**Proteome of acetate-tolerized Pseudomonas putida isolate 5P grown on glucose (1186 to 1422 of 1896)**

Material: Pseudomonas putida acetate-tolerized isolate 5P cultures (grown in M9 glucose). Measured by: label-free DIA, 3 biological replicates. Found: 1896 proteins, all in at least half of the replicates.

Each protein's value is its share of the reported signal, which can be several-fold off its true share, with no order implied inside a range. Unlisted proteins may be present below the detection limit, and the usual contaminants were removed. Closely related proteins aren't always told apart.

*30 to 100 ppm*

| gene | protein |
| --- | --- |
| adh | 2,3-butanediol dehydrogenase |
| aer-2 | Aerotaxis receptor Aer-2 |
| aguA | Agmatine deiminase |
| algW | HtrA-like protease AlgW |
| apaG | Protein ApaG |
| aroK | Shikimate kinase |
| aroQ1 | 3-dehydroquinate dehydratase 1 |
| aruF | Arginine N-succinyltransferase |
| aspC | Aspartate aminotransferase |
| bioA | Adenosylmethionine-8-amino-7-oxononanoate aminotransferase |
| bioC | Malonyl-[acyl-carrier protein] O-methyltransferase |
| bioH | Biotin biosynthesis protein BioH |
| ccmE | Cytochrome c-type biogenesis protein CcmE |
| cdsA | Phosphatidate cytidylyltransferase |
| cheR2 | Chemotaxis protein methyltransferase Cher2 |
| chev-2 | Chemotaxis protein CheV |
| cmoA | Carboxy-S-adenosyl-L-methionine synthase |
| coaE | Dephospho-CoA kinase |
| cobI | Precorrin-2 C20-methyltransferase |
| codA | Cytosine deaminase |
| csdA | Probable cysteine desulfurase |
| csuC | Type 1 pili usher pathway chaperone CsuC |
| cyaY | Iron-sulfur cluster assembly protein CyaY |
| dapF | Diaminopimelate epimerase |
| dnaG | DNA primase |
| engB | Probable GTP-binding protein EngB |
| epd | D-erythrose-4-phosphate dehydrogenase |
| estB | Carboxylesterase |
| estC | Carboxylesterase |
| exbB | Ferric siderophore transport system protein ExbB |
| exbD | Ferric siderophore transport system, inner membrane protein ExbD |
| fadA | 3-ketoacyl-CoA thiolase |
| fkpB | Peptidyl-prolyl cis-trans isomerase |
| flhF | Flagellar biosynthetic protein FlhF |
| fliI | Flagellum-specific ATP synthase FliI |
| ftsE | Cell division ABC transporter, ATP-binding protein FtsE |
| gad | Guanine aminohydrolase |
| gcvH2 | Glycine cleavage system H protein 2 |
| gcvP2 | Glycine dehydrogenase (decarboxylating) 2 |
| ggt-2 | Gamma-glutamyltransferase |
| gmhA | Phosphoheptose isomerase |
| gmk | Guanylate kinase |
| hisI | Phosphoribosyl-AMP cyclohydrolase |
| holA | DNA polymerase III, delta subunit |
| hpd | 4-hydroxyphenylpyruvate dioxygenase |
| hscB | Co-chaperone protein HscB homolog |
| hsdS | Type I restriction-modification system, S subunit |
| hutH | Histidine ammonia-lyase |
| ispA | Geranyltranstransferase |
| lpd3 | Dihydrolipoyl dehydrogenase |
| lptC | Lipopolysaccharide export system protein LptC |
| maf-2 | 7-methyl-GTP pyrophosphatase |
| mcpP | Methyl-accepting chemotaxis protein McpP |
| mcpS | Methyl-accepting chemotaxis protein McpS |
| metR-1 | Transcriptional activator MetR |
| miaA | tRNA dimethylallyltransferase |
| mrcB | Penicillin-binding protein 1B |
| murB | UDP-N-acetylenolpyruvoylglucosamine reductase |
| mutL | DNA mismatch repair protein MutL |
| nadD | Probable nicotinate-nucleotide adenylyltransferase |
| nuoA | NADH-quinone oxidoreductase subunit A |
| nuoE | NADH dehydrogenase I, E subunit |
| nuoL | NADH dehydrogenase I, L subunit |
| opgH | Glucans biosynthesis glucosyltransferase H |
| paaH | 3-hydroxybutyryl-CoA dehydrogenase |
| pcaC | 4-carboxymuconolactone decarboxylase |
| pcaD | 3-oxoadipate enol-lactone hydrolase |
| pcaR | Pca regulon regulatory protein |
| pdxB | Erythronate-4-phosphate dehydrogenase |
| phrB | Deoxyribodipyrimidine photolyase |
| plsB | Glycerol-3-phosphate acyltransferase |
| pprA | Alginate biosynthesis protein PprA |
| PP_0020 | Uncharacterized protein |
| PP_0088 | Luciferase-like monooxygenase |
| PP_0116 | Lipoprotein, putative |
| PP_0126 | Cytochrome c4 |
| PP_0127 | Thiol:disulfide interchange protein |
| PP_0139 | Lipoprotein, putative |
| PP_0180 | Cytochrome c family protein |
| PP_0201 | YbaK/aminoacyl-tRNA synthetase-associated domain-containing protein |
| PP_0215 | Response regulator |
| PP_0226 | Cysteine ABC transporter, permease protein, putative |
| PP_0264 | Histidine kinase |
| PP_0346 | Heptose kinase WapQ, putative |
| PP_0347 | Serine/threonine protein kinase |
| PP_0423 | BPL/LPL catalytic domain-containing protein |
| PP_0500 | dTDP-4-rhamnose reductase-related protein |
| PP_0512 | Lipoprotein |
| PP_0541 | Acetyltransferase, GNAT family |
| PP_0578 | Methyltransferase, putative |
| PP_0637 | ISPpu15, transposase Orf2 |
| PP_0672 | Sensory box protein |
| PP_0673 | Uncharacterized protein |
| PP_0695 | Uncharacterized protein |
| PP_0742 | Renalase |
| PP_0768 | Response regulator/TPR domain protein |
| PP_0769 | Sensor histidine kinase |
| PP_0799 | Porin, putative |
| PP_0803 | Protein secretion ABC efflux system, membrane fusion protein |
| PP_0824 | Phosphate ABC transporter, periplasmic phosphate-binding protein, putative |
| PP_0848 | Donor of Fe2+ and regulator of cysteine desulfurase activity |
| PP_0868 | Glycine betaine/carnitine/choline ABC transporter, ATP-binding protein, putative |
| PP_0884 | Dipeptide ABC transporter, periplasmic peptide-binding protein |
| PP_0919 | ATPase |
| PP_1056 | Iron-chelator utilization protein, putative |
| PP_1087 | Outer membrane protein, OmpA family |
| PP_1120 | Uncharacterized protein |
| PP_1122 | OmpA family protein |
| PP_1126 | Hydrolase, putative |
| PP_1128 | OmpA family protein |
| PP_1207 | HIT domain-containing protein |
| PP_1214 | Probable transcriptional regulatory protein PP_1214 |
| PP_1235 | AhpC/TSA family protein |
| PP_1373 | Low-affinity inorganic phosphate transporter |
| PP_1392 | NAD-binding protein, putative |
| PP_1397 | Uncharacterized protein |
| PP_1400 | Dicarboxylate MFS transporter |
| PP_1412 | Enoyl-CoA hydratase/isomerase family protein |
| PP_1516 | RND membrane fusion protein |
| PP_1518 | DUF4197 domain-containing protein |
| PP_1519 | Lipoprotein, putative |
| PP_1657 | MazG family protein |
| PP_1666 | DUF2066 domain-containing protein |
| PP_1842 | Glutamine amidotransferase, class I |
| PP_1843 | Magnesium/cobalt transporter, MIT family |
| PP_1865 | ISPpu8, transposase |
| PP_1874 | Glutathione peroxidase |
| PP_1898 | MotA/TolQ/ExbB proton channel family protein |
| PP_1958 | Uncharacterized protein |
| PP_1959 | Uncharacterized protein |
| PP_1964 | Deoxynucleotide monophosphate kinase, putative |
| PP_1968 | Transcriptional regulator, TetR family |
| PP_1998 | Cell division protein |
| PP_2016 | DUF2797 domain-containing protein |
| PP_2019 | Membrane protein, putative |
| PP_2052 | Hydrolase, haloacid dehalogenase-like family |
| PP_2140 | PasA protein |
| PP_2206 | Peptidase, U32 family |
| PP_2220 | C4-type zinc finger protein, DksA/TraR family |
| PP_2223 | Uncharacterized protein |
| PP_2233 | Hydrolase, isochorismatase family |
| PP_2356 | Phytochrome family protein, putative |
| PP_2389 | YqcI/YcgG family protein |
| PP_2449 | SPOR domain-containing protein |
| PP_2474 | Glutathione S-transferase family protein |
| PP_2874 | Uncharacterized protein |
| PP_3019 | Carbon-nitrogen hydrolase family protein |
| PP_3100 | Type VI secretion protein |
| PP_3140 | Glycosyl transferase, group 2 family protein |
| PP_3157 | Inositol monophosphatase family protein |
| PP_3186 | Transcriptional activator, putative |
| PP_3361 | Aminotransferase, class III |
| PP_3377 | 2-ketogluconate transporter, putative |
| PP_3437 | CBS domain protein |
| PP_3504 | DUF1652 domain-containing protein |
| PP_3506 | Magnesium chelatase, subunit ChII |
| PP_3644 | Monooxygenase subunit, putative |
| PP_3782 | Carrier domain-containing protein |
| PP_3806 | Hydrolase, isochorismatase family |
| PP_3825 | DUF1883 domain-containing protein |
| PP_3827 | Nitronate monooxygenase |
| PP_3909 | Uncharacterized protein |
| PP_3989 | DNA-cytosine methyltransferase |
| PP_3997 | Glycosyl transferase, putative |
| PP_4018 | Acetyltransferase, GNAT family |
| PP_4053 | Glycosyl hydrolase, putative |
| PP_4065 | 3-methylcrotonyl-CoA carboxylase, beta subunit, putative |
| PP_4199 | Lipoprotein, putative |
| PP_4222 | SyrP protein, putative |
| PP_4295 | Transcriptional regulator, TetR family |
| PP_4313 | Peptidyl-prolyl cis-trans isomerase |
| PP_4319 | Lipoprotein |
| PP_4334 | ParA family protein |
| PP_4345 | Transcriptional regulator, GntR family |
| PP_4363 | Sensor histidine kinase/response regulator |
| PP_4364 | Anti-sigma F factor antagonist, putative |
| PP_4499 | Sua5/YciO/YrdC/YwlC family protein |
| PP_4535 | DUF3732 domain-containing protein |
| PP_4539 | Transcriptional regulator, LysR family |
| PP_4562 | Uncharacterized protein |
| PP_4594 | Cystathionine gamma-synthase, putative |
| PP_4632 | Oxidoreductase, short-chain dehydrogenase/reductase family |
| PP_4760 | Alcohol dehydrogenase, zinc-containing |
| PP_4770 | DUF2076 domain-containing protein |
| PP_4776 | Transcriptional regulator, AsnC family |
| PP_4905 | Motility protein, MotA family |
| PP_4966 | Transcriptional regulator, ArsR family |
| PP_4983 | Flavin-containing monamine oxidase family protein |
| PP_5008 | Polyhydroxyalkanoate granule-associated protein GA1 |
| PP_5039 | DUF924 domain-containing protein |
| PP_5057 | Peptidase, M23/M37 family |
| PP_5100 | dITP/XTP pyrophosphatase |
| PP_5113 | Predicted Zn-dependent peptidases |
| PP_5120 | Aldehyde dehydrogenase |
| PP_5153 | Fumarylacetoacetate hydrolase family protein |
| PP_5154 | Oxidoreductase, FAD-binding, putative |
| PP_5165 | Lipoprotein, putative |
| PP_5173 | RND efflux transporter |
| PP_5203 | 5-formyltetrahydrofolate cyclo-ligase |
| PP_5207 | ABC transporter, ATP-binding protein/permease protein, putative |
| PP_5212 | Oxidoreductase, iron-sulfur-binding |
| PP_5231 | Hydrolase, haloacid dehalogenase-like family |
| PP_5279 | (S)-ureidoglycine aminohydrolase cupin domain-containing protein |
| priA | Primosomal protein N' |
| prmA | Ribosomal protein L11 methyltransferase |
| psd | Phosphatidylserine decarboxylase proenzyme |
| ptsN | Phosphotransferase system, nitrogen regulatory IIA protein |
| pvdE | Pyoverdine ABC export system, permease/ATP-binding protein |
| queC | 7-cyano-7-deazaguanine synthase |
| recB | RecBCD enzyme subunit RecB |
| recD | RecBCD enzyme subunit RecD |
| rhlB | ATP-dependent RNA helicase RhlB |
| rimM | Ribosome maturation factor RimM |
| rlmG | Ribosomal RNA large subunit methyltransferase G |
| rlmJ | Ribosomal RNA large subunit methyltransferase J |
| rmd | Oxidoreductase Rmd |
| rnd | Ribonuclease D |
| rnt | Ribonuclease T |
| rppH | RNA pyrophosphohydrolase |
| rsgA | Small ribosomal subunit biogenesis GTPase RsgA |
| ruvB | Holliday junction branch migration complex subunit RuvB |
| sdhE | FAD assembly factor SdhE |
| smpB | SsrA-binding protein |
| sspB | Stringent starvation protein B |
| ssuD | Alkanesulfonate monooxygenase |
| surE | 5'-nucleotidase SurE |
| tauA | Taurine ABC transporter, periplasmic taurine-binding protein |
| tauD | Alpha-ketoglutarate-dependent taurine dioxygenase |
| thiD | Phosphomethylpyrimidine kinase |
| tolA | Biopolymer transport protein TolA |
| tolR | Biopolymer transport protein TolR |
| tsaC | Threonylcarbamoyl-AMP synthase |
| tsaD | tRNA N6-adenosine threonylcarbamoyltransferase |
| ttg2B | Toluene tolerance ABC efflux transporter, permease |
| ubiF | 2-octaprenyl-3-methyl-6-methoxy-1,4-benzoquinol hydroxylase |
| ubiH | 2-octaprenyl-6-methoxyphenyl hydroxylase |
| wbpY | Glycosyl transferase WbpY |